== Equus caballus LOC100051562 (Lipocalin/cytosolic fatty-acid binding domain-containing protein) ==

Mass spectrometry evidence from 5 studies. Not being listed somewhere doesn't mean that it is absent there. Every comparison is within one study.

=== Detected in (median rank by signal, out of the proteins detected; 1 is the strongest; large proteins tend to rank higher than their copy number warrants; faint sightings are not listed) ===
blood plasma  no. 48 of 130 (1 study)
peritoneal fluid  no. 53 of 100 (1 study)
deep digital flexor tendon  no. 530 of 3900 (1 study)
common digital extensor tendon  no. 580 of 3800 (1 study)
superficial digital flexor tendon  no. 650 of 4600 (1 study)
right atrium  no. 720 of 3000 (1 study)
left atrium  no. 780 of 3100 (1 study)
left ventricle  no. 1100 of 2700 (1 study)

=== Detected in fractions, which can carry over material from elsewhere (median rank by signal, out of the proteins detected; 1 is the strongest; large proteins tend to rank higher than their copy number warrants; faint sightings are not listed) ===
blood plasma, depleted of abundant proteins  no. 190 of 930 (1 study)